Felis catus GSPT1, Tr-type G domain-containing protein

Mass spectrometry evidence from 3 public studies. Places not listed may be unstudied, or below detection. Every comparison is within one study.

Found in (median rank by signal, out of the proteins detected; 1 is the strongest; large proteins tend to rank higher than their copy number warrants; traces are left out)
renal cortex [#540 of 2600 (1 study)]
renal medulla [#730 of 2400 (1 study)]
brain [#910 of 1300 (1 study)]
oocytes [#1500 of 3200 (1 study)]